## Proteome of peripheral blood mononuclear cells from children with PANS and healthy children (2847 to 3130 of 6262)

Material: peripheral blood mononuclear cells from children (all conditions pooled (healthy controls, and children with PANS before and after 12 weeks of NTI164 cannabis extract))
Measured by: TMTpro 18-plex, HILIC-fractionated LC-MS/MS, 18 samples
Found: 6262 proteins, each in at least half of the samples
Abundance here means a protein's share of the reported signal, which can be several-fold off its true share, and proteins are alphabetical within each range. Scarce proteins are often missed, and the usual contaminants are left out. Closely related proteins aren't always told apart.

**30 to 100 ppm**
ABCB10 ATP-binding cassette sub-family B member 10, mitochondrial [Q9NRK6]
ABCB6 ATP-binding cassette sub-family B member 6 [Q9NP58]
ABLIM1 Actin-binding LIM protein 1 [O14639]
ACAA1 3-ketoacyl-CoA thiolase, peroxisomal [P09110]
ACAD8 Isobutyryl-CoA dehydrogenase, mitochondrial [Q9UKU7]
ADGRE5 Adhesion G protein-coupled receptor E5 [P48960]
ADO 2-aminoethanethiol dioxygenase [Q96SZ5]
ADPGK ADP-dependent glucokinase [Q9BRR6]
ANKS1A Ankyrin repeat and SAM domain-containing protein 1A [Q92625]
APLP2 Amyloid beta precursor like protein 2 [Q06481]
APOC3 Apolipoprotein C-III [P02656]
ARHGAP27 Rho GTPase-activating protein 27 [Q6ZUM4]
ARHGEF12 Rho guanine nucleotide exchange factor 12 [Q9NZN5]
ARIH1 E3 ubiquitin-protein ligase ARIH1 [Q9Y4X5]
ARL3 ADP-ribosylation factor-like protein 3 [P36405]
ARMH3 Armadillo-like helical domain-containing protein 3 [Q5T2E6]
ASF1A Histone chaperone ASF1A [Q9Y294]
ASPSCR1 Tether containing UBX domain for GLUT4 [Q9BZE9]
ATP5F1E/ATP5F1EP2 ATP synthase F(1) complex subunit epsilon, mitochondrial [P56381]
ATP5MK ATP synthase F(0) complex subunit k, mitochondrial [Q96IX5]
ATP6AP1 V-type proton ATPase subunit S1 [Q15904]
ATP6V1F V-type proton ATPase subunit F [Q16864]
ATXN10 Ataxin-10 [Q9UBB4]
AUP1 Lipid droplet-regulating VLDL assembly factor AUP1 [Q9Y679]
AZU1 Azurocidin [P20160]
BID BH3-interacting domain death agonist [P55957]
BLOC1S1 Biogenesis of lysosome-related organelles complex 1 subunit 1 [P78537]
BORCS6 BLOC-1-related complex subunit 6 [Q96GS4]
BPNT2 Golgi-resident adenosine 3',5'-bisphosphate 3'-phosphatase [Q9NX62]
BUD31 Protein BUD31 homolog [P41223]
C7orf25 UPF0415 protein C7orf25 [Q9BPX7]
C9 Complement component C9 [P02748]
CARD8 Caspase recruitment domain-containing protein 8 [Q9Y2G2]
CASP3 Caspase-3 [P42574]
CASP6 Caspase-6 [P55212]
CCDC25 Coiled-coil domain-containing protein 25 [Q86WR0]
CCDC50 Coiled-coil domain-containing protein 50 [Q8IVM0]
CCDC9 Coiled-coil domain-containing protein 9 [Q9Y3X0]
CD38 ADP-ribosyl cyclase/cyclic ADP-ribose hydrolase 1 [P28907]
CD44 CD44 antigen [P16070]
CEBPZ CCAAT/enhancer-binding protein zeta [Q03701]
CEP250 Centrosome-associated protein CEP250 [Q9BV73]
CEP41 Centrosomal protein of 41 kDa [Q9BYV8]
CERS2 Ceramide synthase 2 [Q96G23]
CERT1 Ceramide transfer protein [Q9Y5P4]
CHMP6 Charged multivesicular body protein 6 [Q96FZ7]
CLDN5 Claudin-5 [O00501]
CLEC1B C-type lectin domain family 1 member B [Q9P126]
CNPY2 Protein canopy homolog 2 [Q9Y2B0]
COG2 Conserved oligomeric Golgi complex subunit 2 [Q14746]
COG7 Conserved oligomeric Golgi complex subunit 7 [P83436]
COMMD3/BMI1 COMM domain-containing protein 3 [Q9UBI1]
COMMD7 COMM domain-containing protein 7 [Q86VX2]
COX7A2 Cytochrome c oxidase subunit 7A2, mitochondrial [P14406]
CSNK1G1 Casein kinase I isoform gamma-1 [Q9HCP0]
CTDP1 RNA polymerase II subunit A C-terminal domain phosphatase [Q9Y5B0]
CTDSPL2 CTD small phosphatase-like protein 2 [Q05D32]
CYBC1 Cytochrome b-245 chaperone 1 [Q9BQA9]
CYC1 Cytochrome c1, heme protein, mitochondrial [P08574]
DBR1 Lariat debranching enzyme [Q9UK59]
DDX41 Probable ATP-dependent RNA helicase DDX41 [Q9UJV9]
DDX54 ATP-dependent RNA helicase DDX54 [Q8TDD1]
DHCR7 7-dehydrocholesterol reductase [Q9UBM7]
DHX8 ATP-dependent RNA helicase DHX8 [Q14562]
DICER1 Endoribonuclease Dicer [Q9UPY3]
DIMT1 Dimethyladenosine transferase [Q9UNQ2]
DNAJB6 DnaJ homolog subfamily B member 6 [O75190]
DNAJC1 DnaJ homolog subfamily C member 1 [Q96KC8]
DYNC1LI2 Cytoplasmic dynein 1 light intermediate chain 2 [O43237]
DYNLRB1 Dynein light chain roadblock-type 1 [Q9NP97]
EED Polycomb protein EED [O75530]
EEF1E1 Eukaryotic translation elongation factor 1 epsilon-1 [O43324]
EHBP1 EH domain-binding protein 1 [Q8NDI1]
EHHADH Peroxisomal bifunctional enzyme [Q08426]
EIF2D Eukaryotic translation initiation factor 2D [P41214]
EIF6 Eukaryotic translation initiation factor 6 [P56537]
EIPR1 EARP and GARP complex-interacting protein 1 [Q53HC9]
ELAC2 Zinc phosphodiesterase ELAC protein 2 [Q9BQ52]
EMC2 ER membrane protein complex subunit 2 [Q15006]
EP300 Histone acetyltransferase p300 [Q09472]
EPN1 Epsin-1 [Q9Y6I3]
ERI3 ERI1 exoribonuclease 3 [O43414]
ERLIN1 Erlin-1 [O75477]
ETHE1 Persulfide dioxygenase ETHE1, mitochondrial [O95571]
ETS1 Protein C-ets-1 [P14921]
FCGR2A/FCGR2C Low affinity immunoglobulin gamma Fc region receptor II-a [P12318]
FLAD1 FAD synthase [Q8NFF5]
FMR1 Fragile X messenger ribonucleoprotein 1 [Q06787]
FUCA1 Tissue alpha-L-fucosidase [P04066]
FUT8 Alpha-(1,6)-fucosyltransferase [Q9BYC5]
FXR2 RNA-binding protein FXR2 [P51116]
GALK2 N-acetylgalactosamine kinase [Q01415]
GBA1 Lysosomal acid glucosylceramidase [P04062]
GHDC GH3 domain-containing protein [Q8N2G8]
GHITM Growth hormone-inducible transmembrane protein [Q9H3K2]
GOLIM4 Golgi integral membrane protein 4 [O00461]
GPATCH8 G patch domain-containing protein 8 [Q9UKJ3]
GPCPD1 Glycerophosphocholine phosphodiesterase GPCPD1 [Q9NPB8]
GTF2B Transcription initiation factor IIB [Q00403]
GTF2F2 General transcription factor IIF subunit 2 [P13984]
GTPBP4 GTP-binding protein 4 [Q9BZE4]
GZMA Granzyme A [P12544]
HACD4 Very-long-chain (3R)-3-hydroxyacyl-CoA dehydratase 4 [Q5VWC8]
HECTD1 E3 ubiquitin-protein ligase HECTD1 [Q9ULT8]
HIP1 Huntingtin-interacting protein 1 [O00291]
HK2 Hexokinase-2 [P52789]
HLA-DPB1 HLA class II histocompatibility antigen, DP beta 1 chain [P04440]
HPRT1 Hypoxanthine-guanine phosphoribosyltransferase [P00492]
HPX Hemopexin [P02790]
HSF1 Heat shock factor protein 1 [Q00613]
HYPK Huntingtin-interacting protein K [Q9NX55]
IFIT3 Interferon-induced protein with tetratricopeptide repeats 3 [O14879]
IMPDH1 Inosine-5'-monophosphate dehydrogenase 1 [P20839]
INTS3 Integrator complex subunit 3 [Q68E01]
IQSEC1 IQ motif and SEC7 domain-containing protein 1 [Q6DN90]
ITGA5 Integrin alpha-5 [P08648]
KIF1B Kinesin-like protein KIF1B [O60333]
KMT2A Histone-lysine N-methyltransferase 2A [Q03164]
KNTC1 Kinetochore-associated protein 1 [P50748]
KYNU Kynureninase [Q16719]
LAIR1 Leukocyte-associated immunoglobulin-like receptor 1 [Q6GTX8]
LCLAT1 Lysocardiolipin acyltransferase 1 [Q6UWP7]
LHPP Phospholysine phosphohistidine inorganic pyrophosphate phosphatase [Q9H008]
LIMD1 LIM domain-containing protein 1 [Q9UGP4]
LPCAT3 Lysophospholipid acyltransferase 5 [Q6P1A2]
LRRK2 Leucine-rich repeat serine/threonine-protein kinase 2 [Q5S007]
LSM6 U6 snRNA-associated Sm-like protein LSm6 [P62312]
MAP2K4 Dual specificity mitogen-activated protein kinase kinase 4 [P45985]
MAP4K1 Mitogen-activated protein kinase kinase kinase kinase 1 [Q92918]
MAP4K4 Mitogen-activated protein kinase kinase kinase kinase 4 [O95819]
MAX Protein max [P61244]
MDN1 Midasin [Q9NU22]
MEPCE 7SK snRNA methylphosphate capping enzyme [Q7L2J0]
METTL3 N(6)-adenosine-methyltransferase catalytic subunit METTL3 [Q86U44]
MICOS13 MICOS complex subunit MIC13 [Q5XKP0]
MIF Macrophage migration inhibitory factor [P14174]
MINK1 Misshapen-like kinase 1 [Q8N4C8]
MOB2 MOB kinase activator 2 [Q70IA6]
MRPL15 Large ribosomal subunit protein uL15m [Q9P015]
MSRA Mitochondrial peptide methionine sulfoxide reductase [Q9UJ68]
MTCH1 Mitochondrial carrier homolog 1 [A0A8Q3WKA5]
MTHFR Methylenetetrahydrofolate reductase (NADPH) [P42898]
MTHFS 5-formyltetrahydrofolate cyclo-ligase [P49914]
MTMR9 Myotubularin-related protein 9 [Q96QG7]
NAA10 N-alpha-acetyltransferase 10 [P41227]
NAA16 N-alpha-acetyltransferase 16, NatA auxiliary subunit [Q6N069]
NCOA5 Nuclear receptor coactivator 5 [Q9HCD5]
NDRG3 Protein NDRG3 [Q9UGV2]
NDUFB1 NADH dehydrogenase [ubiquinone] 1 beta subcomplex subunit 1 [O75438]
NDUFB3 NADH dehydrogenase [ubiquinone] 1 beta subcomplex subunit 3 [O43676]
NDUFS4 NADH dehydrogenase [ubiquinone] iron-sulfur protein 4, mitochondrial [O43181]
NEDD1 Protein NEDD1 [Q8NHV4]
NEDD4 E3 ubiquitin-protein ligase NEDD4 [P46934]
NELFE Negative elongation factor E [P18615]
NGLY1 Peptide-N(4)-(N-acetyl-beta-glucosaminyl)asparagine amidase [Q96IV0]
NHEJ1 Non-homologous end-joining factor 1 [Q9H9Q4]
NIBAN2 Protein Niban 2 [Q96TA1]
NMD3 60S ribosomal export protein NMD3 [Q96D46]
NMT2 Glycylpeptide N-tetradecanoyltransferase 2 [O60551]
NUDCD1 NudC domain-containing protein 1 [Q96RS6]
NUDCD2 NudC domain-containing protein 2 [Q8WVJ2]
NUDT1 Oxidized purine nucleoside triphosphate hydrolase [P36639]
NUDT19 Acyl-coenzyme A diphosphatase NUDT19 [A8MXV4]
NUDT3 Diphosphoinositol polyphosphate phosphohydrolase 1 [O95989]
NUP37 Nucleoporin Nup37 [Q8NFH4]
OGFRL1 Opioid growth factor receptor-like protein 1 [Q5TC84]
PBXIP1 Pre-B-cell leukemia transcription factor-interacting protein 1 [Q96AQ6]
PCNT Pericentrin [O95613]
PCTP Phosphatidylcholine transfer protein [Q9UKL6]
PDP1 [Pyruvate dehydrogenase [acetyl-transferring]]-phosphatase 1, mitochondrial [Q9P0J1]
PDPK1/PDPK2P 3-phosphoinositide-dependent protein kinase 1 [O15530]
PEAR1 Platelet endothelial aggregation receptor 1 [Q5VY43]
PELO Protein pelota homolog [Q9BRX2]
PFDN5 Prefoldin subunit 5 [Q99471]
PGP Glycerol-3-phosphate phosphatase [A6NDG6]
PGRMC1 Membrane-associated progesterone receptor component 1 [O00264]
PHF6 PHD finger protein 6 [Q8IWS0]
PIK3AP1 Phosphoinositide 3-kinase adapter protein 1 [Q6ZUJ8]
PLGRKT Plasminogen receptor (KT) [Q9HBL7]
PLRG1 Pleiotropic regulator 1 [O43660]
PLXNB3 Plexin-B3 [Q9ULL4]
PPHLN1 Periphilin-1 [Q8NEY8]
PPME1 Protein phosphatase methylesterase 1 [Q9Y570]
PPP1CB Serine/threonine-protein phosphatase PP1-beta catalytic subunit [P62140]
PREB Guanine nucleotide-exchange factor SEC12 [Q9HCU5]
PRKCH Protein kinase C eta type [P24723]
PSMB6 Proteasome subunit beta type-6 [P28072]
PSME3IP1 PSME3-interacting protein [Q9GZU8]
PTPN2 Tyrosine-protein phosphatase non-receptor type 2 [P17706]
PTPN7 Tyrosine-protein phosphatase non-receptor type 7 [P35236]
PTRHD1 Putative peptidyl-tRNA hydrolase PTRHD1 [Q6GMV3]
RAB29 Ras-related protein Rab-7L1 [O14966]
RAB4B Ras-related protein Rab-4B [P61018]
RAB5A Ras-related protein Rab-5A [P20339]
RAB8B Ras-related protein Rab-8B [Q92930]
RAB9A Ras-related protein Rab-9A [P51151]
RABGEF1 Rab5 GDP/GTP exchange factor [Q9UJ41]
RBBP5 Retinoblastoma-binding protein 5 [Q15291]
RCN1 Reticulocalbin-1 [Q15293]
RIF1 Telomere-associated protein RIF1 [Q5UIP0]
RIMOC1 RAB7A-interacting MON1-CCZ1 complex subunit 1 [A6NDU8]
RING1 E3 ubiquitin-protein ligase RING1 [Q06587]
RINT1 RAD50-interacting protein 1 [Q6NUQ1]
RMC1 Regulator of MON1-CCZ1 complex [Q96DM3]
RNASEH2A Ribonuclease H2 subunit A [O75792]
RNASEH2B Ribonuclease H2 subunit B [Q5TBB1]
RNF214 RING finger protein 214 [Q8ND24]
RPIA Ribose-5-phosphate isomerase [P49247]
RPL14 Large ribosomal subunit protein eL14 [P50914]
RPL36 Large ribosomal subunit protein eL36 [Q9Y3U8]
RPL36A Large ribosomal subunit protein eL42 [P83881]
RRP9 U3 small nucleolar RNA-interacting protein 2 [O43818]
RUNX1 Runt-related transcription factor 1 [Q01196]
S100A11 Protein S100-A11 [P31949]
SCRN2 Secernin-2 [Q96FV2]
SDAD1 Protein SDA1 homolog [Q9NVU7]
SDE2 Splicing regulator SDE2 [Q6IQ49]
SEC24B Protein transport protein Sec24B [O95487]
SEL1L Protein sel-1 homolog 1 [Q9UBV2]
SFSWAP Splicing factor, suppressor of white-apricot homolog [Q12872]
SGTB Small glutamine-rich tetratricopeptide repeat-containing protein beta [Q96EQ0]
SHC1 SHC-transforming protein 1 [P29353]
SLC25A1 Tricarboxylate transport protein, mitochondrial [P53007]
SLC25A15 Mitochondrial ornithine transporter 1 [Q9Y619]
SLC27A3 Long-chain fatty acid transport protein 3 [Q5K4L6]
SLC4A1AP Kanadaptin [Q9BWU0]
SMC4 Structural maintenance of chromosomes protein 4 [Q9NTJ3]
SMC6 Structural maintenance of chromosomes protein 6 [Q96SB8]
SMNDC1 Survival of motor neuron-related-splicing factor 30 [O75940]
SNU13 NHP2-like protein 1 [P55769]
SNX12 Sorting nexin-12 [Q9UMY4]
SP140 Nuclear body protein SP140 [Q13342]
SPG21 Maspardin [Q9NZD8]
SPTLC2 Serine palmitoyltransferase 2 [O15270]
SRGAP2 SLIT-ROBO Rho GTPase-activating protein 2 [O75044]
SRM Spermidine synthase [P19623]
SSR3 Translocon-associated protein subunit gamma [Q9UNL2]
STAMBP STAM-binding protein [O95630]
STK17B Serine/threonine-protein kinase 17B [O94768]
STK39 STE20/SPS1-related proline-alanine-rich protein kinase [Q9UEW8]
SUDS3 Sin3 histone deacetylase corepressor complex component SDS3 [Q9H7L9]
SULT1A1 Sulfotransferase 1A1 [P50225]
SYNGR2 Synaptogyrin-2 [O43760]
SZRD1 SUZ RNA-binding domain-containing [Q7Z422]
TARS2 Threonine--tRNA ligase, mitochondrial [Q9BW92]
TARS3 Threonine--tRNA ligase 2, cytoplasmic [A2RTX5]
TATDN1 Deoxyribonuclease TATDN1 [Q6P1N9]
TBC1D17 TBC1 domain family member 17 [Q9HA65]
TBC1D2 TBC1 domain family member 2A [Q9BYX2]
TIMP3 Metalloproteinase inhibitor 3 [P35625]
TLK1 Serine/threonine-protein kinase tousled-like 1 [Q9UKI8]
TLR8 Toll-like receptor 8 [Q9NR97]
TMED7/TICAM2 Transmembrane emp24 domain-containing protein 7 [Q9Y3B3]
TNPO2 Transportin-2 [O14787]
TNPO3 Transportin-3 [Q9Y5L0]
TOM1 Target of Myb1 membrane trafficking protein [O60784]
TOR1B Torsin-1B [O14657]
TPT1 Translationally-controlled tumor protein [P13693]
TRAPPC13 Trafficking protein particle complex subunit 13 [A5PLN9]
TRPV2 Transient receptor potential cation channel subfamily V member 2 [Q9Y5S1]
TSC22D4 TSC22 domain family protein 4 [Q9Y3Q8]
TSPO Translocator protein [P30536]
TTC38 Tetratricopeptide repeat protein 38 [Q5R3I4]
TTR Transthyretin [P02766]
TYROBP TYRO protein tyrosine kinase-binding protein [O43914]
UBE2G1 Ubiquitin-conjugating enzyme E2 G1 [P62253]
UBE2L6 Ubiquitin/ISG15-conjugating enzyme E2 L6 [O14933]
UBE2Z Ubiquitin-conjugating enzyme E2 Z [Q9H832]
UBXN7 UBX domain-containing protein 7 [O94888]
UNK RING finger protein unkempt homolog [Q9C0B0]
UPF3B Regulator of nonsense transcripts 3B [Q9BZI7]
USP25 Ubiquitin carboxyl-terminal hydrolase 25 [Q9UHP3]
UTP14A U3 small nucleolar RNA-associated protein 14 homolog A [Q9BVJ6]
UTP6 U3 small nucleolar RNA-associated protein 6 homolog [Q9NYH9]
VIL1 Villin-1 [P09327]
WDFY1 WD repeat and FYVE domain-containing protein 1 [Q8IWB7]
WDR12 Ribosome biogenesis protein WDR12 [Q9GZL7]
WIPI2 WD repeat domain phosphoinositide-interacting protein 2 [Q9Y4P8]
XPO5 Exportin-5 [Q9HAV4]
YTHDC1 YTH domain-containing protein 1 [Q96MU7]
YTHDF2 YTH domain-containing family protein 2 [Q9Y5A9]
YTHDF3 YTH domain-containing family protein 3 [Q7Z739]
ZCCHC8 Zinc finger CCHC domain-containing protein 8 [Q6NZY4]
ZW10 Centromere/kinetochore protein zw10 homolog [O43264]